PBANKA_1424300 – NPL domain-containing protein, putative in Plasmodium berghei

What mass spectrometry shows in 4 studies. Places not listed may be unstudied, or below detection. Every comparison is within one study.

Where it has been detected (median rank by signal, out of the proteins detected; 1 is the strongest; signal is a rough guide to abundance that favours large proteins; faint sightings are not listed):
• zygotes	#210 of 1200 (1 study)
• schizonts	#280 of 1800 (1 study)
• salivary gland (Anopheles gambiae with Plasmodium berghei)	#1400 of 3000 (1 study)

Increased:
• Plasmodium berghei infection vs uninfected, in salivary glands of adult female Anopheles gambiae mosquitoes: quantified only in P. berghei infected (n=3)

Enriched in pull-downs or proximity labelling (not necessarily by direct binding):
• mCherry-PP1c pull-down vs wild-type control pull-down, in anti-RFP pull-downs from Plasmodium berghei ANKA schizonts: 3.2× (n=5)